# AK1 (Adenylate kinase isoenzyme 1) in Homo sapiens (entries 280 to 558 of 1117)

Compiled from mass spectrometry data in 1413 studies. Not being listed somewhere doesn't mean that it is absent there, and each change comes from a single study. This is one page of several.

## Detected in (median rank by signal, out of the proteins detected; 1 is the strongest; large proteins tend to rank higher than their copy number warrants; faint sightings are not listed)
• pancreatic stellate cells | #550 of 2600 (2 studies, 330 to 770)
• cardiac fibroblasts | #610 of 3200 (2 studies, 480 to 740)
• dermal lymphatic endothelial cells | #740 of 4600 (1 study)
• gingival crevicular fluid (Homo sapiens with microbial community) | #540 of 2500 (1 study)
• VCaP cells | #860 of 6300 (2 studies, 520 to 1200)
• PC-3 cells | #830 of 5800 (10 studies, middle half 510 to 960)
• MKL-1 cells (Homo sapiens with Merkel cell polyomavirus) | #680 of 3900 (1 study)
• AC16 cells (Homo sapiens with Severe acute respiratory syndrome coronavirus 2) | #720 of 4400 (1 study)
• osteoblasts | #920 of 7100 (1 study)
• liver metastasis | #920 of 7000 (1 study)
• glioblastoma | #650 of 3400 (8 studies, middle half 500 to 1200)
• paraganglioma | #650 of 3500 (1 study)
• VL-17A cells | #860 of 6100 (1 study)
• WM239A cells | #940 of 7200 (1 study)
• mesenchymal stem cells | #880 of 6300 (3 studies, 610 to 1800)
• fibroblastic foci | #500 of 2000 (2 studies, 480 to 510)
• DKFZ-BT40 cells | #840 of 5600 (1 study)
• SNU-387 cells | #880 of 6300 (2 studies, 690 to 1100)
• pheochromocytoma cells | #670 of 3600 (1 study)
• 22Rv1 cells | #790 of 5100 (9 studies, middle half 510 to 1100)
• MNT-1 cells | #850 of 5800 (2 studies, 390 to 1300)
• KURAMOCHI cells | #800 of 5100 (1 study)
• vestibular schwannoma | #260 of 530 (1 study)
• EBC-1 cells | #790 of 5000 (2 studies, 750 to 840)
• dorsal subventricular zone | #310 of 770 (1 study)
• iPSC-derived cardiomyocytes | #770 of 4600 (8 studies, middle half 490 to 1400)
• SH-SY5Y cells | #950 of 7100 (15 studies, middle half 800 to 1300)
• iPSC-derived neural cells | #1000 of 8300 (1 study)
• epiretinal membrane | #390 of 1200 (1 study)
• glomerulus | #460 of 1700 (4 studies, 280 to 500)
• NCH82 cells | #580 of 2600 (1 study)
• pericytes | #920 of 6500 (1 study)
• lymph node perfusate | #440 of 1500 (1 study)
• abdominal aorta | #280 of 600 (1 study)
• colon | #690 of 3500 (8 studies, middle half 570 to 860)
• mature scar | #440 of 1400 (1 study)
• seminal vesicle | #500 of 1800 (1 study)
• Merkel cell carcinoma xenograft tumor (Homo sapiens with Mus musculus) | #1200 of 11000 (1 study)
• iris | #620 of 2800 (1 study)
• SK-N-BE(2) cells | #950 of 6600 (2 studies, 560 to 1300)
• OV81.2 cells | #1000 of 7200 (1 study)
• cancer-associated fibroblasts | #970 of 6700 (2 studies, 890 to 1100)
• LNCaP AI cells | #980 of 6700 (1 study)
• SCC61 cells | #690 of 3300 (1 study)
• oral squamous cell carcinoma tissue | #490 of 1700 (1 study)
• frontal lobe | #650 of 3000 (1 study)
• ES-2 cells | #830 of 4800 (1 study)
• bone marrow plasma cells | #760 of 3900 (1 study)
• prostate | #610 of 2500 (4 studies, 480 to 1100)
• intestinal organoid monolayers (Homo sapiens with microbial community) | #960 of 6300 (1 study)
• pancreas | #720 of 3600 (6 studies, 550 to 2600)
• colorectal tumor | #770 of 4000 (5 studies, 610 to 1000)
• melanoma tumor | #640 of 2700 (1 study)
• NCI-H1975 cells | #900 of 5500 (2 studies, 810 to 990)
• iPSC-derived cortical neurons | #900 of 5500 (2 studies, 830 to 970)
• SQ20B cells | #700 of 3200 (1 study)
• DAOY cells | #940 of 5900 (2 studies, 910 to 980)
• hippocampal graft (Homo sapiens with Mus musculus) | #1100 of 7600 (1 study)
• brainstem organoids | #670 of 3000 (1 study)
• brain parenchyma | #290 of 570 (1 study)
• temporal artery | #800 of 4200 (1 study)
• bronchial epithelial cells (Homo sapiens with Severe acute respiratory syndrome-related coronavirus) | #910 of 5400 (1 study)
• A2780 cells | #970 of 6100 (4 studies, 360 to 1300)
• BJ fibroblasts | #620 of 2500 (1 study)
• meibomian gland carcinoma cells | #760 of 3800 (1 study)
• ECRF24 cells | #720 of 3300 (1 study)
• nucleus pulposus | #360 of 830 (1 study)
• SiHa cells (Homo sapiens with Human papillomavirus type 16) | #790 of 3900 (1 study)
• lentoid bodies | #1200 of 8700 (1 study)
• brain organoids (Homo sapiens with Oropouche virus) | #910 of 5200 (1 study)
• midbrain organoids | #830 of 4400 (2 studies, 570 to 1100)
• SW480 cells | #1000 of 6700 (8 studies, middle half 750 to 1700)
• HFFF2 cells | #1000 of 6700 (1 study)
• gingival fibroblasts (Homo sapiens with Human alphaherpesvirus 1) | #910 of 5200 (1 study)
• MDA-MB-231 cells | #820 of 4200 (37 studies, middle half 710 to 1300)
• HGEK-16 gingival keratinocytes (Homo sapiens with Aggregatibacter aphrophilus) | #730 of 3300 (1 study)
• T24 cells | #840 of 4400 (4 studies, 580 to 1100)
• bronchial epithelial cells (Homo sapiens with Severe acute respiratory syndrome coronavirus 2) | #930 of 5400 (1 study)
• trigeminal ganglion | #610 of 2300 (1 study)
• articular cartilage | #320 of 630 (3 studies, 100 to 330)
• BeWo b30 cells | #810 of 4000 (1 study)
• skin | #720 of 3200 (12 studies, middle half 480 to 960)
• SW1463 cells | #1200 of 8600 (1 study)
• Tig120 fibroblasts | #750 of 3500 (1 study)
• lateral ganglionic eminence | #360 of 770 (1 study)
• exocrine pancreas parenchyma | #640 of 2500 (1 study)
• HEK293 Flp-In cells | #1200 of 8400 (1 study)
• BLM cells | #1100 of 7700 (1 study)
• HaCaT cells | #620 of 2300 (10 studies, middle half 450 to 840)
• umbilical vein endothelial cells | #830 of 4100 (6 studies, 320 to 1100)
• neuroepithelial stem cells | #740 of 3200 (1 study)
• 1321N1 cells | #1400 of 11000 (1 study)
• iPSC-derived neuronal cells | #1100 of 7600 (1 study)
• pleura | #970 of 5500 (1 study)
• H460 cells | #900 of 4800 (2 studies, 280 to 1500)
• SK-MEL-147 cells | #1200 of 8000 (1 study)
• MCF10A cells | #880 of 4500 (10 studies, middle half 680 to 1100)
• cytotrophoblast progenitor cells | #710 of 2900 (1 study)
• endothelial cells | #680 of 2700 (2 studies, 660 to 700)
• RPE1 cells | #820 of 3800 (4 studies, 520 to 900)
• liver | #910 of 4700 (20 studies, middle half 740 to 1100)
• Flp-In 293 cells | #1200 of 7700 (1 study)
• ABC-1 cells | #770 of 3300 (1 study)
• NP/inner annulus fibrosus | #420 of 990 (1 study)
• KGN cells | #850 of 4100 (3 studies, 700 to 1000)
• SW480 and SW620 cells | #810 of 3700 (1 study)
• stratum corneum | #800 of 3500 (1 study)
• RD cells | #1200 of 7700 (2 studies, 430 to 1900)
• Mast97 cells | #1300 of 8700 (1 study)
• surgical drain fluid | #560 of 1700 (1 study)
• T47D cells | #890 of 4300 (8 studies, middle half 470 to 1100)
• kidney tubulointerstitium | #1100 of 6800 (1 study)
• MDA-MB-415 cells | #870 of 4000 (1 study)
• lung tumor | #940 of 4700 (5 studies, 390 to 1300)
• A-498 cells | #1000 of 5300 (2 studies, 910 to 1100)
• HFF-1 cells (Homo sapiens with Monkeypox virus) | #760 of 3000 (1 study)
• HMC3 cells | #1200 of 8100 (2 studies, 850 to 1600)
• neural progenitor cells | #870 of 4000 (6 studies, 590 to 1500)
• PSN1 cells | #1300 of 8900 (1 study)
• SGBS preadipocytes | #710 of 2600 (1 study)
• adipose-derived stem cells | #780 of 3100 (1 study)
• placenta barrier model | #1200 of 7000 (1 study)
• head and neck squamous cell carcinoma tumor | #1300 of 9200 (1 study)
• tumor interstitial fluid | #660 of 2200 (1 study)
• Ewing sarcoma xenograft tumors (Homo sapiens with Mus musculus) | #1000 of 5600 (1 study)
• foreskin fibroblasts | #770 of 3000 (3 studies, 730 to 1300)
• 3D bone model | #820 of 3300 (1 study)
• HK-2 cells (Homo sapiens with Severe acute respiratory syndrome coronavirus 2) | #930 of 4300 (1 study)
• astrocytes | #900 of 4000 (3 studies, 480 to 1800)
• HEK293A cells | #940 of 4400 (1 study)
• tear fluid and conjunctival cells | #470 of 1100 (1 study)
• urinary bladder | #960 of 4600 (1 study)
• QBI-293 cells | #1200 of 7000 (1 study)
• exocrine pancreas | #1100 of 5800 (2 studies, 710 to 1500)
• medial ganglionic eminence | #400 of 760 (1 study)
• H4 neuroglioma cells | #850 of 3500 (1 study)
• internal thoracic artery endothelial cells | #800 of 3000 (1 study)
• MelJuSo cells | #1000 of 5000 (2 studies, 320 to 1700)
• ocular surface | #580 of 1600 (1 study)
• ovarian carcinoma | #970 of 4400 (1 study)
• microglia | #1200 of 7200 (1 study)
• TT cells | #1300 of 8100 (1 study)
• iPSC-derived microglia | #1000 of 4800 (4 studies, 690 to 1300)
• HCT-15 cells | #1100 of 5900 (2 studies, 510 to 1700)
• A375 cells | #1100 of 5900 (14 studies, middle half 860 to 1500)
• HGEK-16 gingival keratinocytes (Homo sapiens with Aggregatibacter actinomycetemcomitans) | #840 of 3300 (1 study)
• colon goblet cells | #1200 of 6800 (1 study)
• endometrium | #930 of 4000 (1 study)
• hepatocyte spheroids | #830 of 3200 (3 studies, 760 to 1100)
• NCI-H1650 cells | #860 of 3300 (1 study)
• neuroblastoma cells | #920 of 3800 (1 study)
• craniopharyngioma | #900 of 3600 (1 study)
• N/TERT keratinocytes | #1000 of 4700 (1 study)
• A549 cells (Homo sapiens with Influenza A virus) | #1300 of 7100 (4 studies, 1200 to 3400)
• PANC-1 and stellate cell co-culture | #700 of 2200 (1 study)
• HGEK-16 gingival keratinocytes (Homo sapiens with Aggregatibacter aphrophilus with Aggregatibacter actinomycetemcomitans) | #860 of 3300 (1 study)
• MIA PaCa-2 cells | #1100 of 5200 (12 studies, middle half 940 to 1300)
• SW620 cells | #1200 of 6500 (5 studies, 880 to 1600)
• kidney cortex | #1000 of 4600 (2 studies, 910 to 1100)
• OVCAR-3 cells | #1300 of 7300 (3 studies, 700 to 3400)
• Panc-1 cells | #1200 of 5900 (7 studies, 720 to 2100)
• A375R cells | #1100 of 5600 (1 study)
• breast tumor | #920 of 3700 (8 studies, middle half 880 to 1100)
• HBEC3-KT cells | #1000 of 4600 (1 study)
• valve interstitial cells | #1300 of 7600 (1 study)
• inner limiting membrane | #400 of 670 (1 study)
• BT40 cells | #1000 of 4600 (1 study)
• rectal cancer | #970 of 4000 (1 study)
• HGEK-16 gingival keratinocytes | #860 of 3100 (1 study)
• bronchoalveolar lavage fluid (Homo sapiens with Severe acute respiratory syndrome coronavirus 2) | #420 of 720 (1 study)
• OMM2.5 cells | #900 of 3400 (1 study)
• Flp-In T-REx 293 cells | #1400 of 8300 (1 study)
• HEK293T cells | #1100 of 5300 (46 studies, middle half 870 to 1400)
• Caki-1 cells | #650 of 1700 (2 studies, 530 to 770)
• jejunal enterocytes | #1200 of 6200 (1 study)
• endometrial stromal cells | #560 of 1300 (1 study)
• sputum | #680 of 1800 (1 study)
• kidney | #880 of 3100 (8 studies, middle half 670 to 940)
• appendix | #710 of 2000 (1 study)
• colon cancer cells | #1300 of 6100 (1 study)
• BJ-5ta cells | #1300 of 6400 (1 study)
• retinal pigment epithelium | #1400 of 7100 (1 study)
• HUVEC-CS cells | #1200 of 5900 (1 study)
• THP-1 cells (Homo sapiens with Mycobacterium marinum) | #890 of 3100 (1 study)
• aqueous humor | #450 of 780 (1 study)
• HEL cells | #1200 of 5500 (1 study)
• keratinocytes | #1000 of 4100 (6 studies, 740 to 1500)
• AsPC-1 cells | #1000 of 4000 (3 studies, 580 to 1300)
• HepG2 cells | #1300 of 6000 (20 studies, middle half 1100 to 1700)
• THP-1 macrophages | #1100 of 4800 (10 studies, middle half 960 to 1500)
• jejunal mucosa | #1300 of 6400 (1 study)
• diffuse intrinsic pontine glioma cells | #840 of 2600 (1 study)
• hepatocytes | #970 of 3500 (7 studies, 720 to 2000)
• colon mucosa | #1000 of 3700 (4 studies, 500 to 1400)
• SK-MEL-239 cells | #1100 of 4700 (1 study)
• K562 cells | #1300 of 6100 (21 studies, middle half 930 to 1700)
• patient-derived glioblastoma cells | #1000 of 4100 (1 study)
• COR-L24 cells | #1500 of 8500 (1 study)
• BT-549 cells | #1300 of 5900 (4 studies, 630 to 2600)
• 293T cells (Homo sapiens with Severe acute respiratory syndrome coronavirus 2) | #1400 of 7600 (1 study)
• OCI-AML3 cells | #1100 of 4300 (3 studies, 1000 to 1500)
• oocytes | #720 of 1900 (1 study)
• MCF-7 cells | #1100 of 4600 (33 studies, middle half 900 to 1700)
• HEK293T cells (Homo sapiens with Human immunodeficiency virus 1) | #500 of 890 (1 study)
• peripheral blood mononuclear cells | #1300 of 6100 (4 studies, 750 to 3400)
• KM12SM cells | #1400 of 6700 (1 study)
• H1792 cells | #900 of 2900 (1 study)
• intestine | #780 of 2200 (1 study)
• intrahepatic cholangiocarcinoma cell lines | #870 of 2700 (1 study)
• HCT116 cells | #1200 of 5400 (32 studies, middle half 1000 to 1700)
• Huh7 cells | #1400 of 7200 (11 studies, middle half 1100 to 2600)
• SU-DIPGXIII cells | #860 of 2600 (1 study)
• GP2d cells | #1300 of 6200 (1 study)
• follicular fluid | #530 of 980 (1 study)
• RERF-LC-KJ cells | #970 of 3300 (1 study)
• cerebrospinal fluid | #540 of 1000 (3 studies, 520 to 570)
• SK-N-BE(2) cells (Homo sapiens with Human alphaherpesvirus 3) | #1300 of 5600 (1 study)
• iPSC-derived retinal pigment epithelium | #1500 of 7600 (1 study)
• DLD-1 cells | #1200 of 4600 (7 studies, 660 to 1700)
• pancreatic cancer cell lines | #1000 of 3500 (1 study)
• liver spheroids | #1000 of 3600 (2 studies, 910 to 1100)
• HEK293 cells | #1300 of 5500 (51 studies, middle half 920 to 1800)
• esophagus | #1200 of 4600 (4 studies, 1100 to 1900)
• MO3.13 cells | #710 of 1700 (3 studies, 200 to 830)
• HT-29 cells | #1500 of 7100 (6 studies, 700 to 2200)
• WPMY-1 cells | #960 of 3100 (1 study)
• THP-1 cells (Homo sapiens with Semliki Forest virus) | #1200 of 4900 (1 study)
• SKM-1 cells | #1400 of 6000 (1 study)
• menstrual blood-derived mesenchymal stem cells | #620 of 1300 (1 study)
• kidney tubular epithelial cells | #1700 of 9200 (1 study)
• urothelial tumor cells | #1100 of 3700 (1 study)
• EGI-1 cells | #1300 of 5800 (1 study)
• PL45 cells | #880 of 2500 (1 study)
• bronchial epithelial cells | #1100 of 3700 (3 studies, 920 to 1100)
• ARPE-19 cells | #1400 of 6600 (2 studies, 710 to 2200)
• HFE cells | #730 of 1700 (1 study)
• mammary epithelial and breast cancer cell lines | #1200 of 4300 (1 study)
• HFFF2 cells (Homo sapiens with Human betaherpesvirus 5) | #1500 of 6800 (1 study)
• A549-ACE2 cells (Homo sapiens with Severe acute respiratory syndrome-related coronavirus) | #1400 of 5700 (1 study)
• ventricular zone | #910 of 2600 (1 study)
• MDA-MB-468 cells | #1400 of 6200 (4 studies, 990 to 2500)
• differentiated SH-SY5Y cells | #660 of 1300 (1 study)
• HFFF-TERT fibroblasts (Homo sapiens with human cytomegalovirus) | #1400 of 5800 (1 study)
• MRC-5 cells | #890 of 2400 (2 studies, 800 to 980)
• A549-ACE2 cells (Homo sapiens with Severe acute respiratory syndrome coronavirus 2) | #1400 of 5700 (3 studies, 1100 to 1700)
• blood neutrophils | #1000 of 3100 (3 studies, 320 to 1200)
• Hs 766T cells | #960 of 2700 (1 study)
• tumor | #1500 of 6200 (1 study)
• nasal mucosa | #910 of 2400 (2 studies, 600 to 1200)
• saliva | #640 of 1200 (1 study)
• HPNE cells | #1300 of 4900 (1 study)
• Ewing sarcoma cells | #1600 of 7300 (1 study)
• RD cells (Homo sapiens with Enterovirus A71) | #950 of 2600 (1 study)
• neural stem cells | #1700 of 8400 (2 studies, 1100 to 2300)
• A549-ACE2 cells | #1400 of 5700 (3 studies, 1100 to 1900)
• Caki-2 cells | #1100 of 3300 (1 study)
• Hs 578T cells | #1400 of 5600 (2 studies, 1000 to 1800)
• A549 cells | #1500 of 6200 (29 studies, middle half 930 to 1700)
• HFFF-TERT fibroblasts | #1600 of 6900 (2 studies, 1100 to 2000)
• SW48 cells | #1100 of 3400 (1 study)
• mesangial cells | #1600 of 6800 (1 study)
• Huh-7 Lunet cells | #980 of 2700 (1 study)
• UPMD2 cells | #1100 of 3200 (1 study)
• SiHa cells | #720 of 1400 (1 study)
• MM6 cells | #1500 of 5900 (1 study)
• fibroblasts (Homo sapiens with human cytomegalovirus) | #1600 of 6600 (1 study)
• iPSC-derived skeletal muscle cells | #670 of 1200 (1 study)
• MKN cells | #920 of 2200 (1 study)
• colorectal adenoma | #1400 of 5200 (2 studies, 1100 to 1800)
• bladder cancer cell lines | #1400 of 4900 (1 study)
• triple-negative breast cancer cells | #940 of 2300 (1 study)
• C-28/I2 cells | #1200 of 3800 (1 study)
• NCI-H838 cells | #1100 of 3100 (1 study)
• H4 cells | #1400 of 5100 (1 study)
• H1944 cells | #1000 of 2700 (1 study)
• skin tumor | #1600 of 6500 (1 study)
• LM2 cells | #1700 of 7400 (1 study)
• colon organoids | #1200 of 3300 (3 studies, 650 to 2000)
• prostate tumor xenograft | #770 of 1500 (1 study)